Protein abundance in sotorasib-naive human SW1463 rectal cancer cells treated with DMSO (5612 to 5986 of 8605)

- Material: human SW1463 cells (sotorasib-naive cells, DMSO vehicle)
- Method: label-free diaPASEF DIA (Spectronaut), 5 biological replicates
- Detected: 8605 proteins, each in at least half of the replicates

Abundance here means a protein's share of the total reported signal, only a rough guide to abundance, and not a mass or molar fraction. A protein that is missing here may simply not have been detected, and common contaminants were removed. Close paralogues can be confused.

MINK1 (Misshapen-like kinase 1): 15 ppm; ITSN2 (Intersectin-2): 15 ppm; IL2RG (Cytokine receptor common subunit gamma): 15 ppm; FARP1 (FERM, ARHGEF and pleckstrin domain-containing protein 1): 15 ppm; ADAM15 (Disintegrin and metalloproteinase domain-containing protein 15): 15 ppm; UIMC1 (BRCA1-A complex subunit RAP80): 15 ppm; RAVER2 (Ribonucleoprotein PTB-binding 2): 15 ppm; A0A1W2PQ13 (Major facilitator superfamily domain containing 14A): 15 ppm; FBXO3 (F-box only protein 3): 15 ppm; SURF2 (Surfeit locus protein 2): 15 ppm; CACTIN (Splicing factor Cactin): 15 ppm; SKP2 (S-phase kinase-associated protein 2): 15 ppm; GPRC5C (G-protein coupled receptor family C group 5 member C): 15 ppm; NCOR1 (Nuclear receptor corepressor 1): 15 ppm; NUDT3 (Diphosphoinositol polyphosphate phosphohydrolase 1): 15 ppm; COA7 (Cytochrome c oxidase assembly factor 7): 15 ppm; TONSL (Tonsoku-like protein): 15 ppm; SLC17A5 (Sialin): 15 ppm; LIMD1 (LIM domain-containing protein 1): 15 ppm; RAP1GAP (Rap1 GTPase-activating protein 1): 15 ppm; GTPBP2 (GTP-binding protein 2): 15 ppm.
CDCA7 (Cell division cycle-associated protein 7): 15 ppm; METTL2A (tRNA N(3)-cytidine methyltransferase METTL2A): 15 ppm; GDAP2 (Ganglioside-induced differentiation-associated protein 2): 15 ppm; GTF2H3 (General transcription factor IIH subunit 3): 15 ppm; C3orf38 (Uncharacterized protein C3orf38): 15 ppm; FAT1 (Protocadherin Fat 1): 15 ppm; RRN3 (RNA polymerase I-specific transcription initiation factor RRN3): 15 ppm; RBBP8NL (RBBP8 N-terminal-like protein): 15 ppm; HPS3 (BLOC-2 complex member HPS3): 15 ppm; ERI1 (3'-5' exoribonuclease 1): 15 ppm; ID1 (DNA-binding protein inhibitor ID-1): 15 ppm; RANBP6 (Ran-binding protein 6): 15 ppm; PPIP5K1 (Inositol hexakisphosphate and diphosphoinositol-pentakisphosphate kinase 1): 15 ppm; WDR45B (WD repeat domain phosphoinositide-interacting protein 3): 15 ppm; ITGA1 (Integrin alpha-1): 15 ppm; ANKRD52 (Serine/threonine-protein phosphatase 6 regulatory ankyrin repeat subunit C): 15 ppm; LACC1 (Purine nucleoside phosphorylase LACC1): 15 ppm; IYD (Iodotyrosine deiodinase 1): 15 ppm; ZNF185 (Zinc finger protein 185): 15 ppm; PRCP (Lysosomal Pro-X carboxypeptidase): 15 ppm; ASAP1 (Arf-GAP with SH3 domain, ANK repeat and PH domain-containing protein 1): 15 ppm.
FBXO7 (F-box only protein 7): 15 ppm; RAPGEF6 (Rap guanine nucleotide exchange factor 6): 15 ppm; SPG7 (Mitochondrial inner membrane m-AAA protease component paraplegin): 15 ppm; PKP4 (Plakophilin-4): 15 ppm; WDTC1 (WD and tetratricopeptide repeats protein 1): 15 ppm; ZNF787 (Zinc finger protein 787): 15 ppm; XIAP (E3 ubiquitin-protein ligase XIAP): 15 ppm; GPN3 (GPN-loop GTPase 3): 15 ppm; BECN1 (Beclin-1): 15 ppm; GPATCH1 (G patch domain-containing protein 1): 15 ppm; VMA22 (Vacuolar ATPase assembly protein VMA22): 15 ppm; METTL9 (Protein-L-histidine N-pros-methyltransferase): 15 ppm; EFR3A (Protein EFR3 homolog A): 15 ppm; NRM (Nurim): 15 ppm; RP9 (Retinitis pigmentosa 9 protein): 15 ppm; TRMU (Mitochondrial tRNA-specific 2-thiouridylase 1): 15 ppm; PPM1F (Protein phosphatase 1F): 15 ppm; CYB5R4 (Cytochrome b5 reductase 4): 15 ppm; HOXB8 (Homeobox protein Hox-B8): 15 ppm; LPGAT1 (Acyl-CoA:lysophosphatidylglycerol acyltransferase 1): 15 ppm; BLTP2 (Bridge-like lipid transfer protein family member 2): 15 ppm.
CASP10 (Caspase-10): 15 ppm; ZMYM3 (Zinc finger MYM-type protein 3): 15 ppm; SMPDL3B (Acid sphingomyelinase-like phosphodiesterase 3b): 15 ppm; TARBP2 (RISC-loading complex subunit TARBP2): 15 ppm; ZNF468 (Zinc finger protein 468): 15 ppm; USP32 (Ubiquitin carboxyl-terminal hydrolase 32): 15 ppm; KDM5A (Lysine-specific demethylase 5A): 15 ppm; ATP2A3 (Sarcoplasmic/endoplasmic reticulum calcium ATPase 3): 15 ppm; HAUS1 (HAUS augmin-like complex subunit 1): 15 ppm; SMTN (Smoothelin): 15 ppm; CEP55 (Centrosomal protein of 55 kDa): 15 ppm; GINS3 (DNA replication complex GINS protein PSF3): 15 ppm; RELL1 (RELT-like protein 1): 15 ppm; KDF1 (Keratinocyte differentiation factor 1): 15 ppm; TIMM8A (Mitochondrial import inner membrane translocase subunit Tim8 A): 15 ppm; MED30 (Mediator of RNA polymerase II transcription subunit 30): 15 ppm; WBP4 (WW domain-binding protein 4): 15 ppm; BAIAP2L2 (BAR/IMD domain-containing adapter protein 2-like 2): 15 ppm; YEATS2 (YEATS domain-containing protein 2): 15 ppm; ATAD2 (ATPase family AAA domain-containing protein 2): 15 ppm; NDC80 (Kinetochore protein NDC80 homolog): 15 ppm.
G6PC3 (Glucose-6-phosphatase 3): 15 ppm; USP28 (Ubiquitin carboxyl-terminal hydrolase 28): 15 ppm; RLIG1 (RNA ligase 1): 15 ppm; SNX8 (Sorting nexin-8): 15 ppm; RAD51AP1 (RAD51-associated protein 1): 15 ppm; FTSJ1 (tRNA (cytidine(32)/guanosine(34)-2'-O)-methyltransferase): 15 ppm; SFXN5 (Sideroflexin-5): 15 ppm; ISG15 (Ubiquitin-like protein ISG15): 15 ppm; MAP4K5 (Mitogen-activated protein kinase kinase kinase kinase 5): 15 ppm; AIDA (Axin interactor, dorsalization-associated protein): 15 ppm; TCF7L2 (Transcription factor 7-like 2): 15 ppm; RNF170 (E3 ubiquitin-protein ligase RNF170): 15 ppm; SPTY2D1 (Protein SPT2 homolog): 15 ppm; CMIP (C-Maf-inducing protein): 14 ppm; PUS3 (tRNA pseudouridine(38/39) synthase): 14 ppm; THAP12 (52 kDa repressor of the inhibitor of the protein kinase): 14 ppm; GINS2 (DNA replication complex GINS protein PSF2): 14 ppm; C12orf57 (Protein C10): 14 ppm; AMBRA1 (Activating molecule in BECN1-regulated autophagy protein 1): 14 ppm; ARHGEF11 (Rho guanine nucleotide exchange factor 11): 14 ppm; SETDB1 (Histone-lysine N-methyltransferase SETDB1): 14 ppm.
TTK (Dual specificity protein kinase TTK): 14 ppm; CDC42EP1 (Cdc42 effector protein 1): 14 ppm; AGFG2 (Arf-GAP domain and FG repeat-containing protein 2): 14 ppm; KIF23 (Kinesin-like protein KIF23): 14 ppm; SLC35E1 (Solute carrier family 35 member E1): 14 ppm; TLCD3A (TLC domain-containing protein 3A): 14 ppm; TECPR1 (Tectonin beta-propeller repeat-containing protein 1): 14 ppm; DNM3 (Dynamin-3): 14 ppm; BRAF (non-specific serine/threonine protein kinase): 14 ppm; OSBPL11 (Oxysterol-binding protein-related protein 11): 14 ppm; CIAO3 (Cytosolic iron-sulfur assembly component 3): 14 ppm; KIF15 (Kinesin-like protein KIF15): 14 ppm; PMS2P11 (Putative postmeiotic segregation increased 2-like protein 11): 14 ppm; COL5A2 (Collagen alpha-2(V) chain): 14 ppm; ANPEP (Aminopeptidase N): 14 ppm; DHRS3 (Short-chain dehydrogenase/reductase 3): 14 ppm; B3GNT2 (N-acetyllactosaminide beta-1,3-N-acetylglucosaminyltransferase 2): 14 ppm; IFRD2 (Interferon-related developmental regulator 2): 14 ppm; SNRNP48 (U11/U12 small nuclear ribonucleoprotein 48 kDa protein): 14 ppm; IFRD1 (Interferon-related developmental regulator 1): 14 ppm; TBC1D12 (TBC1 domain family member 12): 14 ppm.
AKR1C4 (Aldo-keto reductase family 1 member C4): 14 ppm; IP6K1 (Inositol hexakisphosphate kinase 1): 14 ppm; LAGE3 (EKC/KEOPS complex subunit LAGE3): 14 ppm; SKI (Ski oncogene): 14 ppm; NRDE2 (Nuclear exosome regulator NRDE2): 14 ppm; STK11IP (Serine/threonine-protein kinase 11-interacting protein): 14 ppm; EXOC6B (Exocyst complex component 6B): 14 ppm; TMBIM1 (Protein lifeguard 3): 14 ppm; TRIM4 (E3 ubiquitin-protein ligase TRIM4): 14 ppm; ZNF830 (Zinc finger protein 830): 14 ppm; MAEA (E3 ubiquitin-protein transferase MAEA): 14 ppm; DDR1 (Epithelial discoidin domain-containing receptor 1): 14 ppm; DHRSX (Polyprenol dehydrogenase): 14 ppm; SLC9A8 (Sodium/hydrogen exchanger 8): 14 ppm; SPAG7 (Sperm-associated antigen 7): 14 ppm; MCRIP2 (MAPK regulated corepressor interacting protein 2): 14 ppm; ZBTB7A (Zinc finger and BTB domain-containing protein 7A): 14 ppm; AP5M1 (AP-5 complex subunit mu-1): 14 ppm; MAP2K6 (Dual specificity mitogen-activated protein kinase kinase 6): 14 ppm; ARB2A (Cotranscriptional regulator ARB2A): 14 ppm; MRM2 (rRNA methyltransferase 2, mitochondrial): 14 ppm.
PPP1R16A (Protein phosphatase 1 regulatory subunit 16A): 14 ppm; EBAG9 (Receptor-binding cancer antigen expressed on SiSo cells): 14 ppm; VARS2 (valine--tRNA ligase): 14 ppm; PHKA1 (Phosphorylase b kinase regulatory subunit alpha, skeletal muscle isoform): 14 ppm; EFCAB14 (EF-hand calcium-binding domain-containing protein 14): 14 ppm; CDC37L1 (Hsp90 co-chaperone Cdc37-like 1): 14 ppm; DOCK1 (Dedicator of cytokinesis protein 1): 14 ppm; CEBPB (CCAAT/enhancer-binding protein beta): 14 ppm; SLC49A4 (Solute carrier family 49 member 4): 14 ppm; GNB1L (Guanine nucleotide-binding protein subunit beta-like protein 1): 14 ppm; FANCL (FA complementation group L): 14 ppm; SETX (Probable helicase senataxin): 14 ppm; SPNS1 (Protein spinster homolog 1): 14 ppm; MIEF1 (Mitochondrial dynamics protein MIEF1): 14 ppm; SMG7 (Nonsense-mediated mRNA decay factor SMG7): 14 ppm; SARM1 (NAD(+) hydrolase SARM1): 14 ppm; TNK1 (Non-receptor tyrosine-protein kinase TNK1): 14 ppm; TMUB2 (Transmembrane and ubiquitin-like domain-containing protein 2): 14 ppm; IKBKG (NF-kappa-B essential modulator): 14 ppm; IL33 (Interleukin-33): 14 ppm; LIAS (Lipoyl synthase, mitochondrial): 14 ppm.
ZNF524 (Zinc finger protein 524): 14 ppm; JMY (Junction-mediating and -regulatory protein): 14 ppm; WDR81 (WD repeat-containing protein 81): 14 ppm; MID1 (RING-type E3 ubiquitin transferase): 14 ppm; RHBDF2 (Inactive rhomboid protein 2): 14 ppm; MED25 (Mediator of RNA polymerase II transcription subunit 25): 14 ppm; HELZ2 (3'-5' exoribonuclease HELZ2): 14 ppm; COMMD1 (COMM domain-containing protein 1): 14 ppm; C7orf25 (UPF0415 protein C7orf25): 14 ppm; MORC2 (ATPase MORC2): 14 ppm; IFT140 (Intraflagellar transport protein 140 homolog): 14 ppm; KDM1B (Lysine-specific histone demethylase 2): 14 ppm; FAR2 (Fatty acyl-CoA reductase 2): 14 ppm; DOLK (Dolichol kinase): 14 ppm; SLC44A2 (Choline transporter-like protein 2): 14 ppm; RAB15 (Ras-related protein Rab-15): 14 ppm; POGLUT2 (Protein O-glucosyltransferase 2): 14 ppm; MYO10 (Unconventional myosin-X): 14 ppm; SMIM12 (Small integral membrane protein 12): 14 ppm; NPRL3 (GATOR1 complex protein NPRL3): 14 ppm; PLIN2 (Perilipin-2): 14 ppm.
GRB10 (Growth factor receptor-bound protein 10): 14 ppm; FBLIM1 (Filamin-binding LIM protein 1): 14 ppm; RNPC3 (RNA-binding region-containing protein 3): 14 ppm; RAP1A (Ras-related protein Rap-1A): 14 ppm; CYP4F11 (Cytochrome P450 4F11): 14 ppm; GABPB1 (GA-binding protein subunit beta-1): 14 ppm; KIF1C (Kinesin-like protein KIF1C): 14 ppm; OGFOD2 (2-oxoglutarate and iron-dependent oxygenase domain-containing protein 2): 14 ppm; CARNMT1 (Carnosine N-methyltransferase): 14 ppm; FAM169A (Family with sequence similarity 169 member A): 14 ppm; MED15 (Mediator of RNA polymerase II transcription subunit 15): 14 ppm; SLC35A1 (CMP-sialic acid transporter): 14 ppm; DOK1 (Docking protein 1): 14 ppm; SLC6A9 (Sodium- and chloride-dependent glycine transporter 1): 14 ppm; POFUT2 (GDP-fucose protein O-fucosyltransferase 2): 14 ppm; TADA2B (Transcriptional adapter 2-beta): 14 ppm; MAN2B1 (Lysosomal alpha-mannosidase): 14 ppm; ZNF330 (Zinc finger protein 330): 14 ppm; POM121C (Nuclear envelope pore membrane protein POM 121C): 14 ppm; MLLT1 (Protein ENL): 14 ppm; BLTP1 (Bridge-like lipid transfer protein family member 1): 14 ppm.
GPATCH8 (G patch domain-containing protein 8): 14 ppm; UPF3B (Regulator of nonsense transcripts 3B): 14 ppm; RBM23 (Probable RNA-binding protein 23): 14 ppm; OMA1 (Metalloendopeptidase OMA1, mitochondrial): 14 ppm; ATP6V0C (V-type proton ATPase 16 kDa proteolipid subunit c): 14 ppm; SMARCAL1 (SWI/SNF-related matrix-associated actin-dependent regulator of chromatin subfamily A-like protein 1): 14 ppm; ELP4 (Elongator complex protein 4): 14 ppm; POLR3K (DNA-directed RNA polymerase III subunit RPC10): 14 ppm; DLGAP5 (Disks large-associated protein 5): 14 ppm; SETMAR (Histone-lysine N-methyltransferase SETMAR): 14 ppm; SLC25A12 (Electrogenic aspartate/glutamate antiporter SLC25A12, mitochondrial): 14 ppm; KLHL9 (Kelch-like protein 9): 14 ppm; RBMXL1 (RNA binding motif protein, X-linked-like-1): 14 ppm; DNAJC17 (DnaJ homolog subfamily C member 17): 14 ppm; ESRRA (Steroid hormone receptor ERR1): 14 ppm; INCENP (Inner centromere protein): 14 ppm; SEC14L2 (SEC14-like protein 2): 14 ppm; STK11 (Serine/threonine-protein kinase STK11): 14 ppm; NFRKB (Nuclear factor related to kappa-B-binding protein): 14 ppm; SYF2 (Pre-mRNA-splicing factor SYF2): 14 ppm; SPRYD3 (SPRY domain-containing protein 3): 14 ppm.
ARPP19 (cAMP-regulated phosphoprotein 19): 14 ppm; BAD (Bcl2-associated agonist of cell death): 13 ppm; INO80 (Chromatin-remodeling ATPase INO80): 13 ppm; SMAGP (Small cell adhesion glycoprotein): 13 ppm; ZNF800 (Zinc finger protein 800): 13 ppm; SLC38A3 (Sodium-coupled neutral amino acid transporter 3): 13 ppm; STXBP5 (Syntaxin-binding protein 5): 13 ppm; C1orf174 (UPF0688 protein C1orf174): 13 ppm; PIP5K1A (Phosphatidylinositol 4-phosphate 5-kinase type-1 alpha): 13 ppm; PEA15 (Astrocytic phosphoprotein PEA-15): 13 ppm; TBC1D2B (TBC1 domain family member 2B): 13 ppm; SLC25A40 (Mitochondrial glutathione transporter SLC25A40): 13 ppm; ZMYM4 (Zinc finger MYM-type protein 4): 13 ppm; NDOR1 (NADPH-dependent diflavin oxidoreductase 1): 13 ppm; R3HDM1 (R3H domain-containing protein 1): 13 ppm; MPV17 (Mitochondrial inner membrane protein Mpv17): 13 ppm; PRMT6 (Protein arginine N-methyltransferase 6): 13 ppm; LPIN3 (Phosphatidate phosphatase LPIN3): 13 ppm; SAP130 (Histone deacetylase complex subunit SAP130): 13 ppm; ABHD17B (Alpha/beta hydrolase domain-containing protein 17B): 13 ppm; TDP1 (Tyrosyl-DNA phosphodiesterase 1): 13 ppm.
PPTC7 (Protein phosphatase PTC7 homolog): 13 ppm; COL1A1 (Collagen alpha-1(I) chain): 13 ppm; ST7 (Suppression of tumorigenicity 7): 13 ppm; XPA (DNA repair protein complementing XP-A cells): 13 ppm; PLXNA1 (Plexin-A1): 13 ppm; ITPKC (Inositol-trisphosphate 3-kinase C): 13 ppm; SLC25A26 (Mitochondrial S-adenosylmethionine carrier protein): 13 ppm; FLCN (Folliculin): 13 ppm; ATG101 (Autophagy-related protein 101): 13 ppm; PAXIP1 (PAX-interacting protein 1): 13 ppm; FBXO21 (F-box only protein 21): 13 ppm; GGCX (Vitamin K-dependent gamma-carboxylase): 13 ppm; LSM11 (U7 snRNA-associated Sm-like protein LSm11): 13 ppm; LYSMD2 (LysM and putative peptidoglycan-binding domain-containing protein 2): 13 ppm; RBFOX2 (RNA binding protein fox-1 homolog 2): 13 ppm; C2orf69 (Mitochondrial protein C2orf69): 13 ppm; PPM1L (Protein phosphatase 1L): 13 ppm; NSL1 (Kinetochore-associated protein NSL1 homolog): 13 ppm; GCC1 (GRIP and coiled-coil domain-containing protein 1): 13 ppm; ZNF143 (Zinc finger protein 143): 13 ppm; RAD51C (DNA repair protein RAD51 homolog 3): 13 ppm.
MAP7D1 (MAP7 domain-containing protein 1): 13 ppm; SLC39A1 (Zinc transporter ZIP1): 13 ppm; NDFIP1 (NEDD4 family-interacting protein 1): 13 ppm; EPDR1 (Mammalian ependymin-related protein 1): 13 ppm; CDC20 (Cell division cycle protein 20 homolog): 13 ppm; MAF1 (Repressor of RNA polymerase III transcription MAF1 homolog): 13 ppm; RSPRY1 (RING finger and SPRY domain-containing protein 1): 13 ppm; MED21 (Mediator of RNA polymerase II transcription subunit 21): 13 ppm; ELOVL7 (Very long chain fatty acid elongase 7): 13 ppm; ZNF703 (Zinc finger protein 703): 13 ppm; PLEKHA7 (Pleckstrin homology domain-containing family A member 7): 13 ppm; NDE1 (Nuclear distribution protein nudE homolog 1): 13 ppm; RHBDD2 (Rhomboid domain-containing protein 2): 13 ppm; WDR37 (WD repeat-containing protein 37): 13 ppm; RNF220 (E3 ubiquitin-protein ligase RNF220): 13 ppm; IFIT5 (Interferon-induced protein with tetratricopeptide repeats 5): 13 ppm; NCOR2 (Nuclear receptor corepressor 2): 13 ppm; MICALL1 (MICAL-like protein 1): 13 ppm; MIER1 (Mesoderm induction early response protein 1): 13 ppm; GM2A (Ganglioside GM2 activator): 13 ppm; MON1B (Vacuolar fusion protein MON1 homolog B): 13 ppm.
COL6A3 (Collagen alpha-3(VI) chain): 13 ppm; VDR (Vitamin D3 receptor): 13 ppm; C9orf40 (Uncharacterized protein C9orf40): 13 ppm; OSBPL5 (Oxysterol-binding protein-related protein 5): 13 ppm; RBKS (Ribokinase): 13 ppm; DRAM2 (DNA damage-regulated autophagy modulator protein 2): 13 ppm; DESI1 (Desumoylating isopeptidase 1): 13 ppm; NCAPD3 (Condensin-2 complex subunit D3): 13 ppm; SPATA13 (Spermatogenesis-associated protein 13): 13 ppm; WIPI1 (WD repeat domain phosphoinositide-interacting protein 1): 13 ppm; SELENOH (Selenoprotein H): 13 ppm; ELOVL5 (Very long chain fatty acid elongase 5): 13 ppm; HPF1 (Histone PARylation factor 1): 13 ppm; ARHGAP11A (Rho GTPase-activating protein 11A): 13 ppm; RPUSD4 (Pseudouridylate synthase RPUSD4, mitochondrial): 13 ppm; TMEM256 (Transmembrane protein 256): 13 ppm; CENPM (Centromere protein M): 13 ppm; CAMKMT (Calmodulin-lysine N-methyltransferase): 13 ppm; HLA-F (HLA class I histocompatibility antigen, alpha chain F): 13 ppm; FAAP100 (Fanconi anemia core complex-associated protein 100): 13 ppm; COMMD3-BMI1 (COMMD3-BMI1 readthrough): 13 ppm.
TLE5 (TLE family member 5): 13 ppm; ATF7IP (Activating transcription factor 7-interacting protein 1): 13 ppm; VEZT (Vezatin): 13 ppm; EPB41L4B (Band 4.1-like protein 4B): 13 ppm; ROBO1 (Roundabout homolog 1): 13 ppm; TMEM39A (Transmembrane protein 39A): 13 ppm; SP6 (Transcription factor Sp6): 13 ppm; DTX2 (Probable E3 ubiquitin-protein ligase DTX2): 13 ppm; ASF1A (Histone chaperone ASF1A): 13 ppm; GCFC2 (Intron Large complex component GCFC2): 13 ppm; ZNF512 (Zinc finger protein 512): 13 ppm; BTD (Biotinidase): 13 ppm; TEAD4 (Transcriptional enhancer factor TEF-3): 13 ppm; PTGR2 (Prostaglandin reductase 2): 13 ppm; USP34 (Ubiquitin carboxyl-terminal hydrolase 34): 13 ppm; PIAS2 (E3 SUMO-protein ligase PIAS2): 13 ppm; LENG8 (Leukocyte receptor cluster member 8): 13 ppm; SATB2 (DNA-binding protein SATB): 13 ppm; DYRK1A (Dual specificity tyrosine-phosphorylation-regulated kinase 1A): 13 ppm; CKAP2L (Cytoskeleton-associated protein 2-like): 13 ppm; IFT74 (Intraflagellar transport protein 74 homolog): 13 ppm.
NDEL1 (Nuclear distribution protein nudE-like 1): 13 ppm; SLC41A3 (Solute carrier family 41 member 3): 13 ppm; PLPP1 (Phospholipid phosphatase 1): 13 ppm; ZCCHC4 (rRNA N(6)-adenosine-methyltransferase ZCCHC4): 13 ppm; ITGB1BP1 (Integrin beta-1-binding protein 1): 13 ppm; PIGX (GPI alpha-1,4-mannosyltransferase I, stabilizing subunit): 13 ppm; TAGLN (Transgelin): 13 ppm; TMEM94 (Transmembrane protein 94): 13 ppm; TFAP4 (Transcription factor AP-4): 13 ppm; ATP9A (Probable phospholipid-transporting ATPase IIA): 13 ppm; HAUS3 (HAUS augmin-like complex subunit 3): 13 ppm; MED9 (Mediator of RNA polymerase II transcription subunit 9): 13 ppm; MYO9B (Unconventional myosin-IXb): 13 ppm; NUDT8 (Mitochondrial coenzyme A diphosphatase NUDT8): 13 ppm; SLC27A1 (Long-chain fatty acid transport protein 1): 13 ppm; SULT1A1 (Sulfotransferase 1A1): 13 ppm; SAPCD2 (Suppressor APC domain-containing protein 2): 13 ppm; GDPGP1 (GDP-D-glucose phosphorylase 1): 13 ppm; PKLR (Pyruvate kinase PKLR): 13 ppm; CASP4 (Caspase-4): 13 ppm; CDK2AP1 (Cyclin-dependent kinase 2-associated protein 1): 13 ppm.
GOLGA1 (Golgin subfamily A member 1): 13 ppm; RABEP1 (Rab GTPase-binding effector protein 1): 13 ppm; COMMD8 (COMM domain-containing protein 8): 13 ppm; CLK3 (Dual specificity protein kinase CLK3): 13 ppm; KLHL15 (Kelch-like protein 15): 13 ppm; EEF1AKMT1 (EEF1A lysine methyltransferase 1): 13 ppm; DIP2C (Disco-interacting protein 2 homolog C): 13 ppm; RNF113A (E3 ubiquitin-protein ligase RNF113A): 12 ppm; BLOC1S6 (Biogenesis of lysosome-related organelles complex 1 subunit 6): 12 ppm; RNF169 (E3 ubiquitin-protein ligase RNF169): 12 ppm; CSTF2T (Cleavage stimulation factor subunit 2 tau variant): 12 ppm; C2CD2L (Phospholipid transfer protein C2CD2L): 12 ppm; DCAF16 (DDB1- and CUL4-associated factor 16): 12 ppm; PTPN9 (Tyrosine-protein phosphatase non-receptor type 9): 12 ppm; LDAF1 (Lipid droplet assembly factor 1): 12 ppm; RSAD1 (Radical S-adenosyl methionine domain-containing protein 1, mitochondrial): 12 ppm; RNF130 (E3 ubiquitin-protein ligase RNF130): 12 ppm; PROSER1 (Proline and serine-rich protein 1): 12 ppm.